## Sapcd2 – Suppressor APC domain containing 2 in Rattus norvegicus

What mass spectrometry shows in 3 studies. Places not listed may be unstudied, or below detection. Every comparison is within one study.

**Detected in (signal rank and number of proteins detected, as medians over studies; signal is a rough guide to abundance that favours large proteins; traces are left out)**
PC12 cells; #2500 of 3900 (1 study)
heart primordium; #4500 of 7200 (1 study)
INS-1E cells; #6900 of 10000 (1 study)